# FUN19 (SWIRM domain-containing protein FUN19) in Saccharomyces cerevisiae

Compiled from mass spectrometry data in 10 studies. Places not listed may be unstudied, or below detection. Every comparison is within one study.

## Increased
  wild-type Saccharomyces cerevisiae cells grown in SCD medium; tunicamycin (4 h) vs untreated: quantified only in WT tunicamycin 4 h (n=4)
  Saccharomyces cerevisiae BY4741 cells; 2 h glycerol at 37°C vs glucose, wild type: quantified only in WT glycerol (n=4)
  Saccharomyces cerevisiae cells; strain YSy764 vs wild-type BY4741, both in SCG medium: 1.9x (n=3)

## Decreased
  Saccharomyces cerevisiae cells; 2 h recovery vs YPE growth, wild type: 15x (n=3)
  Saccharomyces cerevisiae W303-derived yeast cells; pho81 deletion vs wild type, both under phosphate starvation: 1.8x (n=3)
  Saccharomyces cerevisiae W303-derived yeast cells; atg13 deletion vs wild type, both under nitrogen starvation: 1.8x (n=3)
  Saccharomyces cerevisiae W303-derived yeast cells; atg13 pho81 double deletion vs wild type, both under nitrogen starvation: 1.7x (n=3)

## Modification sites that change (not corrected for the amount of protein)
  S106 and/or S110 phosphorylation (P28003): Saccharomyces cerevisiae BY4741 and GAL1-PPZ1 strain cells grown on raffinose and shifted to galactose; Ppz1 overexpression vs wild type, 240 min in galactose: 13x higher (n=4)
  S110 phosphorylation (P28003): Saccharomyces cerevisiae cells grown in synthetic dextrose complete medium; rim15 deletion vs wild type, both treated with rapamycin for 1 h: 3.3x lower (n=3)
  S110 phosphorylation (P28003): Saccharomyces cerevisiae cells grown in synthetic dextrose complete medium; rapamycin for 1 h vs untreated, in npr1 deletion cells: 3.5x higher (n=3)
  S207 phosphorylation (P28003): Saccharomyces cerevisiae cells grown in synthetic dextrose complete medium; rim15 deletion vs wild type, both treated with rapamycin for 1 h: 2.9x lower (n=3)
  S207 phosphorylation (P28003): Saccharomyces cerevisiae cells grown in synthetic dextrose complete medium; rapamycin for 1 h vs untreated, in npr1 deletion cells: 3.7x higher (n=3)
  S207 phosphorylation (P28003): Saccharomyces cerevisiae cells grown in SD medium; PKA inhibitor vs untreated, in exponential growth: 5.2x higher (n=3)
  S207 phosphorylation (P28003): Saccharomyces cerevisiae cells grown in SD medium; 8 days of starvation vs exponential growth, both untreated: 7.1x higher (n=3)
  S211 phosphorylation (P28003): Saccharomyces cerevisiae cells grown in synthetic dextrose complete medium; rim15 deletion vs wild type, both treated with rapamycin for 1 h: 4.2x lower (n=3)
  S211 phosphorylation (P28003): Saccharomyces cerevisiae cells grown in synthetic dextrose complete medium; rapamycin for 1 h vs untreated, in npr1 deletion cells: 4.3x higher (n=3)
  S250 phosphorylation (P28003): Saccharomyces cerevisiae wild-type cells grown in synthetic dextrose complete medium; nitrogen starvation vs exponential growth, wild type: 1.6x higher (n=6)
  S259 phosphorylation (P28003): Saccharomyces cerevisiae cells grown in synthetic dextrose complete medium; rapamycin for 1 h vs untreated, in npr1 deletion cells: 4.9x higher (n=3)
  S259 phosphorylation (P28003): Saccharomyces cerevisiae wild-type cells grown in synthetic dextrose complete medium; nitrogen starvation vs exponential growth, wild type: 2.3x higher (n=6)
  S5 phosphorylation (P28003): Saccharomyces cerevisiae cells grown in synthetic dextrose complete medium; rim15 deletion vs wild type, both treated with rapamycin for 1 h: 5.2x lower (n=3)
  S5 phosphorylation (P28003): Saccharomyces cerevisiae cells grown in synthetic dextrose complete medium; rapamycin for 1 h vs untreated, in npr1 deletion cells: 5.7x higher (n=3)
  S5 phosphorylation (P28003): Saccharomyces cerevisiae BY4741 cells; starvation vs exponential growth: 3.6x higher (n=2)